# Metabolites in culture medium from uninfected human erythrocyte cultures (targeted LC-MS/MS)

Human blood-group A+ erythrocytes were kept at 5% haematocrit in RPMI 1640 medium supplemented with 10% human serum and hypoxanthine, as uninfected controls for Babesia divergens cultures. The cell-free medium was collected by sequential centrifugation and extracted with cold solvent. A targeted negative-mode LC-MS/MS panel measured central carbon metabolites and amino acids.

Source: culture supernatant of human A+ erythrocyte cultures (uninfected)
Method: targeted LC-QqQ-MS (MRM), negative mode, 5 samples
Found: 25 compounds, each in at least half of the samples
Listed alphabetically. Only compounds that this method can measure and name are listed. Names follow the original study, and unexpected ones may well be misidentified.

| Metabolite | Seen in |
| --- | --- |
| 2-Oxoglutaric acid | 5/5 |
| Asparagine | 5/5 |
| Citric acid or Isocitric acid | 5/5 |
| Fructose 6-phosphate | 5/5 |
| Fumaric acid | 5/5 |
| Glucose 6-phosphate | 5/5 |
| Glutamic acid | 5/5 |
| Glutamine | 5/5 |
| Histidine | 5/5 |
| Isoleucine | 5/5 |
| Itaconic acid | 5/5 |
| Lactic acid | 5/5 |
| Leucine | 5/5 |
| Malic acid | 5/5 |
| Methionine | 5/5 |
| Pentose 5-phosphate | 5/5 |
| Phenylalanine | 5/5 |
| Proline | 5/5 |
| Pyruvic acid | 5/5 |
| Ribose 5-phosphate | 5/5 |
| Sedoheptulose 7-phosphate | 4/5 |
| Serine | 5/5 |
| Succinic acid | 5/5 |
| Threonine | 5/5 |
| Tyrosine | 5/5 |

The rows cover amino acids supplied by RPMI and serum alongside glycolytic, pentose phosphate and TCA cycle intermediates.